Title: Fjoh_2712, RagB/SusD domain protein, Flavobacterium johnsoniae

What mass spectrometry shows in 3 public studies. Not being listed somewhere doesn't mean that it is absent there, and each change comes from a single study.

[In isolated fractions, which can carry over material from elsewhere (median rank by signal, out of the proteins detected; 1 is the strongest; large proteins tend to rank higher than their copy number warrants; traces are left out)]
cultured cells, outer membrane — no. 230 of 1800 (1 study)
cultured cells, membranes — no. 300 of 1800 (1 study)

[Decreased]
lolB1 deletion vs wild type, in outer membrane fraction of Flavobacterium johnsoniae UW101 grown in CYE medium: 3.3-fold (n=5)
BamA depletion (aTC removed 6 h) vs BamA induced (with aTC), in membranes of Flavobacterium johnsoniae UW101 bamA depletion strain grown in CYE medium: 2.8-fold (n=3)